Title: dsc3 DSC E3 ubiquitin ligase complex subunit 3, Schizosaccharomyces pombe

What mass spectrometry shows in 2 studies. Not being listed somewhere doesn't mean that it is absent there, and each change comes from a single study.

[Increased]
thiamine (4 h, slp1 repression) vs 0 h [fission yeast p41-nmt1:slp1 cells grown in EMM]: 2× (n=4)
thiamine (6 h, slp1 repression) vs 0 h [fission yeast p41-nmt1:slp1 cells grown in EMM]: 2.1× (n=4)
phosphate starvation for 12 h vs phosphate-replete medium [culture medium of Schizosaccharomyces pombe cells grown in defined synthetic medium for 12 h]: 2.5× (n=3)